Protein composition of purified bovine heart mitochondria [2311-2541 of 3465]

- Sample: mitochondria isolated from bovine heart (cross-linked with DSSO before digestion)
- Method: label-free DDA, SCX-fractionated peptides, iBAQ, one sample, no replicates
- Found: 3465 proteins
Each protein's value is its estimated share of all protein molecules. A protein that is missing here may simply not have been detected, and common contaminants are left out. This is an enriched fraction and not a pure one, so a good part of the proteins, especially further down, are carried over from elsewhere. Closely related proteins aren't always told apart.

Proteasome inhibitor PI31 subunit (PSMF1): 1.8 ppm; Peptidylprolyl isomerase (FKBP15): 1.8 ppm; Caspase 7 (CASP7): 1.8 ppm; NudC domain containing 2 (NUDCD2): 1.8 ppm; Protein phosphatase 1 regulatory subunit (PPP1R12A): 1.8 ppm; Cell cycle and apoptosis regulator 2 (CCAR2): 1.8 ppm; Tumor necrosis factor receptor superfamily member 6 (FAS): 1.8 ppm; LIM and senescent cell antigen-like-containing domain protein 2 (LIMS2): 1.8 ppm; Clathrin interactor 1 (CLINT1): 1.8 ppm; IARS protein (IARS): 1.8 ppm; Transmembrane protein with metallophosphoesterase domain (TMPPE): 1.8 ppm; DnaJ homolog subfamily B member 11 (DNAJB11): 1.8 ppm; cAMP-dependent protein kinase catalytic subunit alpha (PRKACA): 1.8 ppm; FAST kinase domains 1 (FASTKD1): 1.8 ppm; Microtubule associated protein 1A (MAP1A): 1.8 ppm; Nuclear migration protein nudC (NUDC): 1.8 ppm; Proteasome subunit alpha type-3 (PSMA3): 1.8 ppm; ATP-dependent RNA helicase DDX19A (DDX19A): 1.8 ppm; Inter-alpha-trypsin inhibitor heavy chain H5 (ITIH5): 1.8 ppm; GTP-binding protein Rheb (RHEB): 1.8 ppm; Platelet-activating factor acetylhydrolase IB subunit alpha2 (PAFAH1B2P68402): 1.8 ppm; Fibrillarin (FBL): 1.8 ppm; E3 ubiquitin-protein ligase RNF114 (RNF114): 1.8 ppm; Protein O-linked-mannose beta-1,2-N-acetylglucosaminyltransferase 1 (POMGNT1): 1.7 ppm; Mitochondrial inner membrane protease subunit (IMMP1L): 1.7 ppm; Pyridoxine-5'-phosphate oxidase (PNPO): 1.7 ppm; Actin binding LIM protein family member 3 (ABLIM3): 1.7 ppm; Leucyl-tRNA synthetase (LARS): 1.7 ppm.
Protein tyrosine phosphatase type IVA 3 (PTP4A3): 1.7 ppm; Myopalladin (MYPN): 1.7 ppm; Apolipoprotein E (APOE): 1.7 ppm; TXNIP protein (TXNIP): 1.7 ppm; Tight junction protein 2 (TJP2): 1.7 ppm; Transforming acidic coiled-coil containing protein 2 (TACC2): 1.7 ppm; Developmentally-regulated GTP-binding protein 1 (DRG1): 1.7 ppm; Cytoskeleton associated protein 5 (CKAP5): 1.7 ppm; Importin subunit alpha (KPNA3): 1.7 ppm; ElaC ribonuclease Z 2 (ELAC2): 1.7 ppm; ATP binding cassette subfamily D member 3 (ABCD3): 1.7 ppm; Aldehyde oxidase 1 (AOX1): 1.7 ppm; Retinol-binding protein 1 (RBP1): 1.7 ppm; Reticulon (RTN1): 1.7 ppm; Procollagen galactosyltransferase 1 (COLGALT1): 1.7 ppm; Interleukin enhancer binding factor 2 (ILF2): 1.7 ppm; Divergent protein kinase domain 2A (DIPK2A): 1.7 ppm; Mitochondrial calcium uptake family member 3 (MICU3): 1.7 ppm; Enoyl-CoA hydratase and 3-hydroxyacyl CoA dehydrogenase (EHHADH): 1.7 ppm; Dephospho-CoA kinase domain-containing protein (DCAKD): 1.7 ppm; Solute carrier family 25 member 36 (SLC25A36): 1.7 ppm; Protein S100-A16 (S100A16): 1.7 ppm; LIM and calponin homology domains 1 (LIMCH1): 1.7 ppm; Thyroid receptor-interacting protein 6 (TRIP6): 1.7 ppm; Mannose receptor C type 2 (MRC2): 1.7 ppm; Eukaryotic translation initiation factor 5 (EIF5): 1.7 ppm; Ubiquitin-like modifier-activating enzyme 5 (UBA5): 1.7 ppm; Mitogen-activated protein kinase-activated protein kinase 2 (MAPKAPK2): 1.7 ppm.
Thioredoxin reductase 1, cytoplasmic (TXNRD1): 1.7 ppm; Uncharacterized protein (G3N0N8): 1.7 ppm; Aspartyl aminopeptidase (DNPEP): 1.6 ppm; Tripartite motif containing 55 (TRIM55): 1.6 ppm; PX domain-containing protein (HS1BP3): 1.6 ppm; Myosin XVIIIA (MYO18A): 1.6 ppm; Taxilin beta (TXLNB): 1.6 ppm; Factor XIIa inhibitor (SERPING1): 1.6 ppm; Charged multivesicular body protein 1A (CHMP1A): 1.6 ppm; UBAP2L protein (UBAP2L): 1.6 ppm; Peripherin (PRPH): 1.6 ppm; ABI family member 3 (ABI3): 1.6 ppm; Hflx-type G domain-containing protein (GTPBP6): 1.6 ppm; Tripartite motif containing 28 (TRIM28): 1.6 ppm; Complement C1q subcomponent subunit B (C1QB): 1.6 ppm; N-acylneuraminate cytidylyltransferase (CMAS): 1.6 ppm; Adenylate kinase 4, mitochondrial (AK4): 1.6 ppm; Dynactin subunit 4 (DCTN4): 1.6 ppm; CCHC-type zinc finger nucleic acid binding protein (CNBP): 1.6 ppm; VIP36-like protein (LMAN2L): 1.6 ppm; VPS26, retromer complex component B (VPS26B): 1.6 ppm; Cellular repressor of E1A stimulated genes 1 (CREG1): 1.6 ppm; Nuclear pore complex protein Nup93 (NUP93): 1.6 ppm; Proliferation-associated 2G4, 38kDa (PA2G4): 1.6 ppm; Serpin family D member 1 (SERPIND1): 1.6 ppm; Mitochondrial glutathione transporter SLC25A40 (SLC25A40): 1.6 ppm; SUN domain-containing protein (SUN1): 1.6 ppm; G protein-coupled receptor 107 (GPR107): 1.6 ppm.
E3 ubiquitin-protein ligase KCMF1 (KCMF1): 1.6 ppm; N-acetylglucosamine-6-sulfatase (GNS): 1.6 ppm; Myoferlin (MYOF): 1.6 ppm; Decaprenyl diphosphate synthase subunit 2 (PDSS2): 1.6 ppm; Transport and Golgi organization protein 1 homolog (MIA3): 1.6 ppm; Pre-mRNA processing factor 31 (PRPF31): 1.6 ppm; Myelin protein zero-like protein 1 (MPZL1): 1.6 ppm; Protein kinase domain-containing protein (GSK3B): 1.6 ppm; Desmoplakin (DSP): 1.6 ppm; Cold shock domain containing E1 (CSDE1): 1.6 ppm; Syntaxin-binding protein 6 (STXBP6): 1.5 ppm; Casein kinase I isoform alpha (CSNK1A1): 1.5 ppm; t-SNARE coiled-coil homology domain-containing protein (VTI1A): 1.5 ppm; 26S proteasome non-ATPase regulatory subunit 13 (PSMD13): 1.5 ppm; Protein O-fucosyltransferase 1 (POFUT1): 1.5 ppm; Afadin, adherens junction formation factor (AFDN): 1.5 ppm; Guanylate kinase (GUK1): 1.5 ppm; Nuclear ubiquitous casein and cyclin-dependent kinase substrate 1 (NUCKS1): 1.5 ppm; Solute carrier family 3 member 2 (SLC3A2): 1.5 ppm; RAP domain-containing protein (FASTKD5): 1.5 ppm; High mobility group protein B2 (HMGB2): 1.5 ppm; Nucleoporin 155 (NUP155): 1.5 ppm; Mothers against decapentaplegic homolog 2 (SMAD2): 1.5 ppm; 4HBT domain-containing protein (LOC614914): 1.5 ppm; RNF111_N domain-containing protein (C24H18orf25): 1.5 ppm; C23H6ORF47 protein (C23H6orf47): 1.5 ppm; Trans-golgi network protein 2 (F6RJ01): 1.5 ppm; Oxidative stress responsive kinase 1 (OXSR1): 1.5 ppm.
Ribosomal protein S6 kinase (RPS6KA3): 1.5 ppm; GDT1 family protein (TMEM165): 1.5 ppm; HECT domain E3 ubiquitin protein ligase 3 (HECTD3): 1.5 ppm; Cullin 1 (CUL1): 1.5 ppm; Protein tyrosine phosphatase, non-receptor type 9 (PTPN9): 1.5 ppm; Stromal interaction molecule 1 (STIM1): 1.5 ppm; Structural maintenance of chromosomes protein 3 (SMC3): 1.5 ppm; Chromosome 14 open reading frame 1 ortholog (ERG28): 1.5 ppm; Acyl-CoA-binding protein (DBI): 1.5 ppm; EPM2A interacting protein 1 (EPM2AIP1): 1.5 ppm; Peptidyl-prolyl cis-trans isomerase FKBP4 (FKBP4): 1.5 ppm; Proteasome subunit alpha type-4 (PSMA4): 1.5 ppm; Actin-related protein 10 (ACTR10): 1.5 ppm; RAF proto-oncogene serine/threonine-protein kinase (RAF1): 1.5 ppm; Serine/arginine-rich splicing factor 7 (SRSF7): 1.5 ppm; Receptor (TNFRSF)-interacting serine-threonine kinase 1 (RIPK1): 1.4 ppm; PLAA protein (PLAA): 1.4 ppm; EXOC4 protein (EXOC4): 1.4 ppm; Ring finger protein 123 (RNF123): 1.4 ppm; Thyroid hormone receptor associated protein 3 (THRAP3): 1.4 ppm; Staphylococcal nuclease domain-containing protein 1 (SND1): 1.4 ppm; Eukaryotic translation initiation factor 3 subunit C (EIF3C): 1.4 ppm; Complement factor H (CFH): 1.4 ppm; Dynein cytoplasmic 1 light intermediate chain 1 (DYNC1LI1): 1.4 ppm; Non-specific serine/threonine protein kinase (PAK2): 1.4 ppm; Cytochrome c oxidase assembly factor 7 (putative) (COA7): 1.4 ppm; Nicotinamide phosphoribosyltransferase (NAMPT): 1.4 ppm; KBTBD10 protein (KLHL41): 1.4 ppm.
RING1 protein (RING1): 1.4 ppm; ERGIC and golgi 2 (ERGIC2): 1.4 ppm; Nucleobindin 2 (NUCB2): 1.4 ppm; Protein phosphatase 3 catalytic subunit alpha (PPP3CA): 1.4 ppm; Poly(U)-binding-splicing factor PUF60 (PUF60): 1.4 ppm; Prolyl endopeptidase (PREP): 1.4 ppm; LRRC57 protein (LRRC57): 1.4 ppm; Pyruvate carboxylase, mitochondrial (PC): 1.4 ppm; ARVCF, delta catenin family member (ARVCF): 1.4 ppm; Alpha-1,6-mannosylglycoprotein 6-beta-N-acetylglucosaminyltransferase (MGAT5): 1.4 ppm; Carboxymethylenebutenolidase homolog (CMBL): 1.4 ppm; Isoamyl acetate-hydrolyzing esterase 1 homolog (IAH1): 1.4 ppm; Glycerol kinase 5 (GK5): 1.4 ppm; MGC166429 protein (MGC166429): 1.4 ppm; Uncharacterized protein (DUSP28): 1.4 ppm; TRUB2 protein (TRUB2): 1.4 ppm; GOLGA5 protein (GOLGA5): 1.4 ppm; ubiquitinyl hydrolase 1 (USP9X): 1.4 ppm; Protein phosphatase 1 regulatory inhibitor subunit 14C (PPP1R14C): 1.4 ppm; Small ribosomal subunit protein RACK1 (RACK1): 1.4 ppm; Protein phosphatase 1B (PPM1B): 1.4 ppm; Vasodilator-stimulated phosphoprotein (VASP): 1.4 ppm; RILP-like protein 1 (RILPL1): 1.4 ppm; Ceramide synthase 2 (CERS2): 1.4 ppm; Esterase OVCA2 (OVCA2): 1.4 ppm; Argininosuccinate synthase (ASS1): 1.4 ppm; LRR binding FLII interacting protein 1 (LRRFIP1): 1.4 ppm; Protein phosphatase 1 regulatory subunit (PPP1R12C): 1.3 ppm.
YTH N6-methyladenosine RNA binding protein 3 (YTHDF3): 1.3 ppm; Sperm associated antigen 9 (SPAG9): 1.3 ppm; Galactosylgalactosylxylosylprotein 3-beta-glucuronosyltransferase (B3GAT3): 1.3 ppm; Rho guanine nucleotide exchange factor 12 (ARHGEF12): 1.3 ppm; Protein THEM6 (THEM6): 1.3 ppm; DEAD-box helicase 42 (DDX42): 1.3 ppm; Ubiquitin carboxyl-terminal hydrolase MINDY-1 (MINDY1): 1.3 ppm; Mesencephalic astrocyte-derived neurotrophic factor (MANF): 1.3 ppm; Ubiquitin-like domain-containing protein (UBL4A): 1.3 ppm; Aminopeptidase (ERAP1): 1.3 ppm; Signal recognition particle subunit SRP68 (SRP68): 1.3 ppm; Mitochondrial transcription termination factor 4 (MTERF4): 1.3 ppm; PDZ domain-containing protein (PPP1R9B): 1.3 ppm; Nuclear pore complex protein Nup85 (NUP85): 1.3 ppm; Lipase maturation factor 1 (LMF1): 1.3 ppm; ELKS/RAB6-interacting/CAST family member 1 (ERC1): 1.3 ppm; Solute carrier family 15 member 4 (SLC15A4): 1.3 ppm; Proteasomal ubiquitin receptor ADRM1 (ADRM1): 1.3 ppm; 6-phosphofructo-2-kinase/fructose-2,6-bisphosphatase 2 (PFKFB2): 1.3 ppm; 26S proteasome non-ATPase regulatory subunit 4 (PSMD4): 1.3 ppm; Protein phosphatase 6 regulatory subunit 3 (PPP6R3): 1.3 ppm; Sodium/hydrogen exchanger 1 (SLC9A1): 1.3 ppm; MAP kinase-activated protein kinase 3 (MAPKAPK3): 1.3 ppm; Ataxin-10 (ATXN10): 1.3 ppm; Eukaryotic initiation factor 4A-III (EIF4A3): 1.3 ppm; Latent transforming growth factor beta binding protein 4 (LTBP4): 1.3 ppm; UBIQUITIN_CONJUGAT_2 domain-containing protein (UBE2R2): 1.3 ppm; DnaJ homolog subfamily A member 1 (DNAJA1): 1.3 ppm.
Paraoxonase 3 (PON3): 1.3 ppm; PHD finger protein 5A (PHF5A): 1.3 ppm; Inter-alpha-trypsin inhibitor heavy chain H2 (ITIH2): 1.3 ppm; Endoplasmic reticulum metallopeptidase 1 (ERMP1): 1.3 ppm; SEC63 homolog, protein translocation regulator (SEC63): 1.3 ppm; Serine/threonine-protein phosphatase PP1-alpha catalytic subunit (PPP1CA/PPP1CC): 1.3 ppm; Rho-related GTP-binding protein RhoB (RHOB): 1.3 ppm; Epsilon-sarcoglycan (SGCE): 1.3 ppm; MRM1 protein (MRM1): 1.3 ppm; Ubiquitin-like protein ISG15 (ISG15): 1.3 ppm; Nuclear receptor subfamily 3 group C member 1 (NR3C1): 1.3 ppm; Fibrillin 2 (FBN2): 1.3 ppm; Torsin-1A-interacting protein 1 (TOR1AIP1): 1.3 ppm; V-type proton ATPase subunit H (ATP6V1H): 1.3 ppm; DNA-directed RNA polymerases I, II, and III subunit RPABC1 (POLR2E): 1.3 ppm; Protein angel homolog 2 (ANGEL2): 1.3 ppm; Vascular endothelial growth factor A (VEGFA): 1.3 ppm; Striated muscle enriched protein kinase (SPEG): 1.3 ppm; Uncharacterized protein (A0A3Q1NN18): 1.3 ppm; Indoleamine 2,3-dioxygenase 1 (IDO1): 1.3 ppm; Autophagy-related protein 9A (ATG9A): 1.3 ppm; Sorting nexin (SNX9): 1.3 ppm; Spermatogenesis associated serine rich 2 like (SPATS2L): 1.3 ppm; Eukaryotic translation initiation factor 3 subunit G (EIF3G): 1.3 ppm; Syntaxin 3 (STX3): 1.3 ppm; CDP-diacylglycerol--glycerol-3-phosphate 3-phosphatidyltransferase, mitochondrial (PGS1): 1.3 ppm; Aldo-keto reductase family 1 member A1 (AKR1A1): 1.3 ppm; G protein nucleolar 1 (putative) (GNL1): 1.3 ppm.
Mitogen-activated protein kinase kinase kinase kinase 4 (MAP4K4): 1.3 ppm; PDGFA associated protein 1 (PDAP1): 1.3 ppm; Nucleoporin 37 (NUP37): 1.2 ppm; Mitochondrial mRNA pseudouridine synthase RPUSD3 (RPUSD3): 1.2 ppm; Rho GTPase activating protein 17 (ARHGAP17): 1.2 ppm; ATP binding cassette subfamily D member 1 (ABCD1): 1.2 ppm; Serine--tRNA ligase, cytoplasmic (SARS1): 1.2 ppm.